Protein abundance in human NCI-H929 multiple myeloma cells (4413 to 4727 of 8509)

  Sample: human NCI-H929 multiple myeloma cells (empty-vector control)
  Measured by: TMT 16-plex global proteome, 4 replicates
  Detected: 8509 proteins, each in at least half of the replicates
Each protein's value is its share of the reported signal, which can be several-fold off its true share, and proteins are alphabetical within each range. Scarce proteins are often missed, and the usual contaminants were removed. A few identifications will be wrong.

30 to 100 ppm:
Mth938 domain-containing protein (AAMDC); Angio-associated migratory cell protein (AAMP); 4-aminobutyrate aminotransferase, mitochondrial (ABAT); Mitochondrial potassium channel ATP-binding subunit (ABCB8); ATP-binding cassette sub-family C member 4 (ABCC4); Aminoacylase-1 (ABHD14A-ACY1); Acyl-CoA dehydrogenase family member 10 (ACAD10); Arf-GAP with GTPase, ANK repeat and PH domain-containing protein 1 (AGAP1); Protein argonaute-3 (AGO3/AGO4); Cytosolic 10-formyltetrahydrofolate dehydrogenase (ALDH1L1); Anaphase-promoting complex subunit 2 (ANAPC2); Ankyrin repeat domain-containing protein 30A (ANKRD30A); Ankyrin repeat domain-containing protein 46 (ANKRD46); DNA-(apurinic or apyrimidinic site) endonuclease 2 (APEX2); Rho GTPase-activating protein 11A (ARHGAP11A).
Armadillo repeat-containing protein 1 (ARMC1); Armadillo repeat-containing protein 10 (ARMC10); Arf-GAP with SH3 domain, ANK repeat and PH domain-containing protein 1 (ASAP1); Activating signal cointegrator 1 complex subunit 1 (ASCC1); ATPase family AAA domain-containing protein 2B (ATAD2B); Cyclic AMP-dependent transcription factor ATF-6 alpha (ATF6); Ubiquitin-like-conjugating enzyme ATG3 (ATG3); Polyamine-transporting ATPase 13A3 (ATP13A3); V-type proton ATPase subunit d 1 (ATP6V0D1); V-type proton ATPase subunit D (ATP6V1D); Copper-transporting ATPase 1 (ATP7A); Beta-1,4-galactosyltransferase 3 (B4GALT3); Bromo adjacent homology domain-containing 1 protein (BAHD1); Bcl-2 homologous antagonist/killer (BAK1); Beclin-1 (BECN1).
Bone morphogenetic protein 8B (BMP8B/BMP8A); BLOC-1-related complex subunit 5 (BORCS5); Serine/threonine-protein kinase B-raf (BRAF); UPF0235 protein C15orf40 (C15orf40); UPF0729 protein C18orf32 (C18orf32); Leydig cell tumor 10 kDa protein homolog (C19orf53); Uncharacterized protein C1orf122 (C1orf122); Carbonic anhydrase 2 (CA2); Calmodulin-like protein 4 (CALML4); Guided entry of tail-anchored proteins factor CAMLG (CAMLG); Caspase-1 (CASP1); Cystathionine beta-synthase (CBS); Chromobox protein homolog 2 (CBX2); Coiled-coil domain-containing protein 137 (CCDC137); Coiled-coil domain-containing protein 25 (CCDC25).
Coiled-coil domain-containing protein 28A (CCDC28A); Coiled-coil domain-containing protein 82 (CCDC82); Coiled-coil domain-containing protein 90B, mitochondrial (CCDC90B); Coiled-coil domain-containing protein 97 (CCDC97); Leukocyte surface antigen CD47 (CD47); Cell division cycle protein 23 homolog (CDC23); Hsp90 co-chaperone Cdc37-like 1 (CDC37L1); Cadherin-2 (CDH2); Cyclin-dependent kinase 16 (CDK16); Centromere-associated protein E (CENPE); Centrosomal protein of 104 kDa (CEP104); Centrosomal protein of 57 kDa (CEP57); Centrin-3 (CETN3); Cell growth regulator with EF hand domain protein 1 (CGREF1); MICOS complex subunit MIC25 (CHCHD6).
Chitinase domain-containing protein 1 (CHID1); Rab proteins geranylgeranyltransferase component A 2 (CHML); Carbohydrate sulfotransferase 14 (CHST14); Chromosome transmission fidelity protein 18 homolog (CHTF18); Metal transporter CNNM3 (CNNM3); Consortin (CNST); Contactin-associated protein 1 (CNTNAP1); Ubiquinone biosynthesis protein COQ9, mitochondrial (COQ9); Cleavage and polyadenylation specificity factor subunit 7 (CPSF7); Probable serine carboxypeptidase CPVL (CPVL); Protein disulfide isomerase CRELD1 (CRELD1); Cytokine receptor-like factor 3 (CRLF3); Peroxisomal carnitine O-octanoyltransferase (CROT); Casein kinase II subunit alpha (CSNK2A1/CSNK2A3); Cancer/testis antigen family 45 member A3 (CT45A3/CT45A1/CT45A7/…).
CTD small phosphatase-like protein 2 (CTDSPL2); CBP80/20-dependent translation initiation factor (CTIF); DDB1- and CUL4-associated factor 11 (DCAF11); Discoidin, CUB and LCCL domain-containing protein 1 (DCBLD1); m7GpppN-mRNA hydrolase (DCP2); Dynactin subunit 6 (DCTN6); L-xylulose reductase (DCXR); Diacylglycerol kinase eta (DGKH); Dehydrogenase/reductase SDR family member 4 (DHRS4); Dynamin-binding protein (DNMBP); Diphthine methyltransferase (DPH7); Ribonuclease 3 (DROSHA); Dual specificity protein phosphatase 23 (DUSP23); Segment polarity protein dishevelled homolog DVL-2 (DVL2); Protein ECT2 (ECT2).
ER degradation-enhancing alpha-mannosidase-like protein 1 (EDEM1); Eukaryotic translation elongation factor 1 epsilon-1 (EEF1E1); Eukaryotic elongation factor 2 kinase (EEF2K); Eukaryotic translation initiation factor 4E-binding protein 1 (EIF4EBP1); Enhancer of rudimentary homolog (ERH); Separin (ESPL1); Exostosin-2 (EXT2); Protein NOXP20 (FAM114A1); Protein FAM133A (FAM133A); Phenylalanine--tRNA ligase, mitochondrial (FARS2); L-fucose kinase (FCSK); Bis(5'-adenosyl)-triphosphatase (FHIT); Acidic fibroblast growth factor intracellular-binding protein (FIBP); Peptidyl-prolyl cis-trans isomerase FKBP11 (FKBP11); FK506-binding protein-like (FKBPL).
Folliculin (FLCN); Formin-like protein 2 (FMNL2); Plasma alpha-L-fucosidase (FUCA2); Galactose-1-phosphate uridylyltransferase (GALT); Gigaxonin (GAN); 2-amino-3-ketobutyrate coenzyme A ligase, mitochondrial (GCAT); ARF GTPase-activating protein GIT2 (GIT2); Glia maturation factor beta (GMFB); Guanine nucleotide-binding protein G(i) subunit alpha-3 (GNAI3); GPI-anchor transamidase component GPAA1 (GPAA1); G protein pathway suppressor 2 (GPS2); Glycogen synthase kinase-3 alpha (GSK3A); General transcription factor IIH subunit 2-like protein (GTF2H2C/GTF2H2); Histone H2A.V (H2AZ2/H2AZ1); Intracellular hyaluronan-binding protein 4 (HABP4).
HAUS augmin-like complex subunit 3 (HAUS3); HAUS augmin-like complex subunit 5 (HAUS5); HAUS augmin-like complex subunit 7 (HAUS7); Heme-binding protein 1 (HEBP1); Transcription factor HIVEP2 (HIVEP2); HLA class I histocompatibility antigen, B alpha chain (HLA-B); Biotin--protein ligase (HLCS); Protein Hook homolog 2 (HOOK2); Hydroxyacyl-thioester dehydratase type 2, mitochondrial (HTD2); Little elongation complex subunit 1 (ICE1); Interferon-related developmental regulator 2 (IFRD2); Inhibitor of growth protein 3 (ING3); Integrator complex subunit 15 (INTS15); Interferon-stimulated gene 20 kDa protein (ISG20); Integral membrane protein 2C (ITM2C).
Inositol 1,4,5-trisphosphate receptor-interacting protein-like 2 (ITPRIPL2); Protein jagunal homolog 1 (JAGN1); Lysine-specific demethylase 2B (KDM2B); Kinesin-associated protein 3 (KIFAP3); Kinesin light chain 4 (KLC4); Krueppel-like factor 13 (KLF13); Small kinetochore-associated protein (KNSTRN); Protein KTI12 homolog (KTI12); Leucine carboxyl methyltransferase 1 (LCMT1); LIM domain and actin-binding protein 1 (LIMA1); Protein LLP homolog (LLPH); Protein LSM12 (LSM12); Lipolysis-stimulated lipoprotein receptor (LSR); Putative RNA-binding protein Luc7-like 1 (LUC7L); LysM and putative peptidoglycan-binding domain-containing protein 3 (LYSMD3).
Membrane-associated guanylate kinase, WW and PDZ domain-containing protein 3 (MAGI3); Mitogen-activated protein kinase kinase kinase 6 (MAP3K6); Mitogen-activated protein kinase 9 (MAPK9); E3 ubiquitin-protein ligase MARCHF7 (MARCHF7); Cell surface glycoprotein MUC18 (MCAM); Protein MCM10 homolog (MCM10); Multiple C2 and transmembrane domain-containing protein 2 (MCTP2); Mediator of RNA polymerase II transcription subunit 28 (MED28); Mediator of RNA polymerase II transcription subunit 6 (MED6); Mitochondrial genome maintenance exonuclease 1 (MGME1); Ubiquitin carboxyl-terminal hydrolase MINDY-1 (MINDY1); Protein Mis18-alpha (MIS18A); CDK-activating kinase assembly factor MAT1 (MNAT1); Large ribosomal subunit protein uL22m (MRPL22); Large ribosomal subunit protein mL54 (MRPL54).
Small ribosomal subunit protein uS15m (MRPS15); Mitochondrial fission regulator 1-like (MTFR1L); Mitochondrial ribosome-associated GTPase 1 (MTG1); Mitochondrial transcription rescue factor 1 (MTRES1); NEDD4-binding protein 1 (N4BP1); Condensin-2 complex subunit H2 (NCAPH2); Cytoplasmic protein NCK2 (NCK2); Nuclear receptor coactivator 7 (NCOA7); Cytochrome c oxidase subunit NDUFA4 (NDUFA4); NADH dehydrogenase [ubiquinone] 1 beta subcomplex subunit 10 (NDUFB10); NADH dehydrogenase [ubiquinone] 1 subunit C2 (NDUFC2/NDUFC2-KCTD14); E3 ubiquitin-protein ligase NEDD4-like (NEDD4L); Nucleolar protein 3 (NOL3); Polynucleotide 5'-hydroxyl-kinase NOL9 (NOL9); Non-structural maintenance of chromosomes element 3 homolog (NSMCE3).
Origin recognition complex subunit 1 (ORC1); tRNA N6-adenosine threonylcarbamoyltransferase (OSGEP); Polyadenylate-binding protein-interacting protein 1 (PAIP1); Serine/threonine-protein kinase PAK 4 (PAK4); Poly [ADP-ribose] polymerase 2 (PARP2); Pecanex-like protein 3 (PCNX3); Ethanolamine-phosphate cytidylyltransferase (PCYT2); [Pyruvate dehydrogenase (acetyl-transferring)] kinase isozyme 2, mitochondrial (PDK2); Paternally-expressed gene 3 protein (PEG3); 6-phosphogluconolactonase (PGLS); PHD finger protein 21A (PHF21A); PHD finger-like domain-containing protein 5A (PHF5A); Phosphorylase b kinase regulatory subunit alpha, liver isoform (PHKA2); E3 SUMO-protein ligase PIAS2 (PIAS2); Type 2 phosphatidylinositol 4,5-bisphosphate 4-phosphatase (PIP4P2).
Serine/threonine-protein kinase N2 (PKN2); Plasminogen receptor (KT) (PLGRKT); Mismatch repair endonuclease PMS2 (PMS2); Arginine/serine-rich protein PNISR (PNISR); DNA-directed RNA polymerase II subunit RPB9 (POLR2I); Phosphopantothenoylcysteine decarboxylase (PPCDC); Serine/threonine-protein phosphatase 2A 56 kDa regulatory subunit alpha isoform (PPP2R5A); Serine/threonine-protein phosphatase 2A 56 kDa regulatory subunit epsilon isoform (PPP2R5E); Pre-mRNA-splicing factor 38B (PRPF38B); Phosphatidylglycerophosphatase and protein-tyrosine phosphatase 1 (PTPMT1); Glutamine and serine-rich protein 1 (QSER1); Ras-related protein Rab-11A (RAB11A); Ras-related protein Rab-27A (RAB27A); Ras-related protein Rab-7L1 (RAB29); Ras-related protein Rab-6B (RAB6B).
Cell cycle checkpoint protein RAD17 (RAD17); RNA guanine-N7 methyltransferase activating subunit (RAMAC/RAMACL); Rap guanine nucleotide exchange factor 1 (RAPGEF1); Ras-associated and pleckstrin homology domains-containing protein 1 (RAPH1); Ras GTPase-activating protein 4 (RASA4/RASA4B); Histone-binding protein RBBP4 (RBBP4); Retinoblastoma-like protein 2 (RBL2); Putative RNA-binding protein 15B (RBM15B); Raftlin (RFTN1); Regulator of G-protein signaling 19 (RGS19); Rho-related GTP-binding protein RhoQ (RHOQ); Rhophilin-2 (RHPN2); Zinc finger protein Rlf (RLF); RNA ligase 1 (RLIG1); Regulator of microtubule dynamics protein 1 (RMDN1).
2-5A-dependent ribonuclease (RNASEL); Replication protein A 32 kDa subunit (RPA2); X-linked retinitis pigmentosa GTPase regulator-interacting protein 1 (RPGRIP1); Active regulator of SIRT1 (RPS19BP1); Ras-related protein R-Ras2 (RRAS2); Rotatin (RTTN); Secretory carrier-associated membrane protein 4 (SCAMP4); Sec1 family domain-containing protein 2 (SCFD2); Serologically defined colon cancer antigen 8 (SDCCAG8); Semaphorin-4C (SEMA4C); Sentrin-specific protease 2 (SENP2); N-sulphoglucosamine sulphohydrolase (SGSH); E3 ubiquitin-protein ligase SH3RF3 (SH3RF3); SH3KBP1-binding protein 1 (SHKBP1); Sedoheptulokinase (SHPK).
Spindle and kinetochore-associated protein 3 (SKA3); Mothers against decapentaplegic homolog 4 (SMAD4); Vacuolar-sorting protein SNF8 (SNF8); U11/U12 small nuclear ribonucleoprotein 48 kDa protein (SNRNP48); Transcription factor Sp3 (SP3); Kinetochore protein Spc25 (SPC25); Leukosialin (SPN); 28S rRNA (uridine-N(3))-methyltransferase (SPOUT1); Serine palmitoyltransferase 1 (SPTLC1); RNA polymerase II subunit A C-terminal domain phosphatase SSU72 (SSU72); Syntaxin-16 (STX16); Syntaxin-4 (STX4); Transcriptional adapter 3 (TADA3); Transmembrane anterior posterior transformation protein 1 homolog (TAPT1); tRNA (guanosine(18)-2'-O)-methyltransferase TARBP1 (TARBP1).
TBC1 domain family member 1 (TBC1D1); TBC1 domain family member 25 (TBC1D25); TBC1 domain family member 2B (TBC1D2B); TRPM8 channel-associated factor 2 (TCAF2); Very-long-chain enoyl-CoA reductase (TECR); Telomerase protein component 1 (TEP1); Telomeric repeat-binding factor 1 (TERF1); Transforming growth factor-beta receptor-associated protein 1 (TGFBRAP1); THO complex subunit 3 (THOC3); Cytotoxic granule associated RNA binding protein TIA1 (TIA1); Rho guanine nucleotide exchange factor TIAM1 (TIAM1); Metalloproteinase inhibitor 2 (TIMP2); Transmembrane emp24 domain-containing protein 1 (TMED1); Putative divalent cation/proton antiporter TMEM165 (TMEM165); Transmembrane protein 168 (TMEM168).
Transmembrane protein 33 (TMEM33); Protein O-mannosyl-transferase TMTC3 (TMTC3); Trinucleotide repeat-containing gene 6C protein (TNRC6C); Tonsoku-like protein (TONSL); Trafficking protein particle complex subunit 13 (TRAPPC13); E3 ubiquitin-protein ligase TRIM11 (TRIM11); E3 ubiquitin-protein ligase TRIM41 (TRIM41); Tripartite motif-containing protein 72 (TRIM72); tRNA dimethylallyltransferase (TRIT1); tRNA selenocysteine 1-associated protein 1 (TRNAU1AP); Transient receptor potential cation channel subfamily M member 7 (TRPM7); Testis-specific Y-encoded-like protein 1 (TSPYL1); Tetratricopeptide repeat protein 5 (TTC5); TELO2-interacting protein 2 (TTI2); Tubulin gamma-1 chain (TUBG1).
Thioredoxin, mitochondrial (TXN2); Peroxisomal leader peptide-processing protease (TYSND1); Ubiquitin-conjugating enzyme E2 J2 (UBE2J2); Ubiquitin-conjugating enzyme E2 Z (UBE2Z); Ubiquitin carboxyl-terminal hydrolase isozyme L3 (UCHL3); Uracil-DNA glycosylase (UNG); RING finger protein unkempt homolog (UNK); Cytochrome b-c1 complex subunit 7 (UQCRB); rRNA-processing protein UTP23 homolog (UTP23); Vesicle-associated membrane protein 4 (VAMP4); Vacuolar protein sorting-associated protein 52 homolog (VPS52); Vacuolar protein sorting-associated protein 72 homolog (VPS72); Tryptophan--tRNA ligase, mitochondrial (WARS2); Actin-binding protein WASF2 (WASF2); WD repeat-containing protein 13 (WDR13).
WD repeat-containing protein 48 (WDR48); Methylosome protein WDR77 (WDR77); WD repeat-containing protein 82 (WDR82); Protein wntless homolog (WLS); NEDD4-like E3 ubiquitin-protein ligase WWP1 (WWP1); Protein YIPF3 (YIPF3); Zinc finger CCHC domain-containing protein 17 (ZCCHC17); Palmitoyltransferase ZDHHC13 (ZDHHC13); Zinc finger E-box-binding homeobox 1 (ZEB1); AN1-type zinc finger protein 6 (ZFAND6); mRNA decay activator protein ZFP36L2 (ZFP36L2); Zinc finger FYVE domain-containing protein 16 (ZFYVE16); Zinc finger FYVE domain-containing protein 26 (ZFYVE26); Zinc finger protein 644 (ZNF644); ZZ-type zinc finger-containing protein 3 (ZZZ3).